# Schizosaccharomyces pombe Uncharacterized protein C645.12c (SPCC645.12c)

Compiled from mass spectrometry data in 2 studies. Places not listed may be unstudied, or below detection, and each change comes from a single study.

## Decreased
- Schizosaccharomyces pombe whole-cell lysates; phosphate-free medium for 8 h vs before starvation: 1.4-fold
- Schizosaccharomyces pombe whole-cell lysates; phosphate-free medium for 12 h vs before starvation: 1.5-fold
- Schizosaccharomyces pombe whole-cell lysates; phosphate-free medium for 24 h vs before starvation: 1.8-fold
- culture medium of Schizosaccharomyces pombe cells grown in defined synthetic medium for 12 h; phosphate starvation for 12 h vs phosphate-replete medium: 2.1-fold (n=3)